== MYOsin heavy chain structural genes (myo-6), Caenorhabditis elegans [O62244] ==

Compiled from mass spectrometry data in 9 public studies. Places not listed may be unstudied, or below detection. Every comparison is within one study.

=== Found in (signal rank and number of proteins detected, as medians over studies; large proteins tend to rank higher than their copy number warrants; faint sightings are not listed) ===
- dauer larva — #800 of 3100 (1 study)
- larva — #1300 of 3300 (1 study)
- young adult — #2000 of 5200 (2 studies, 1400 to 2600)
- whole body — #2500 of 4900 (2 studies)
- whole animal — #2800 of 6000 (1 study)
- whole organism — #2900 of 4800 (2 studies, 2700 to 3000)

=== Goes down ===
- soluble fraction of lysate from non-synchronized hsp-17 deletion Caenorhabditis elegans heated at 37 °C | added Hsp17 vs no added chaperone | 1.8× (n=4)
- soluble fraction of lysate from non-synchronized hsp-17 deletion Caenorhabditis elegans heated at 37 °C | added Sip1 vs no added chaperone | 2.5× (n=4)